SMD3 (Small nuclear ribonucleoprotein Sm D3), Salmo salar

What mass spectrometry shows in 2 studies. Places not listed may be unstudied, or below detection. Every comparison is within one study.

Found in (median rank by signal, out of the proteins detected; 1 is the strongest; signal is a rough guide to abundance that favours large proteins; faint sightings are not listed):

• pituitary gland [#190 of 9400 (1 study)]
• telencephalon [#700 of 9700 (1 study)]
• cerebellum [#760 of 9300 (1 study)]
• optic tectum [#800 of 9400 (1 study)]
• medulla oblongata [#810 of 9100 (1 study)]
• skin mucus [#530 of 860 (1 study)]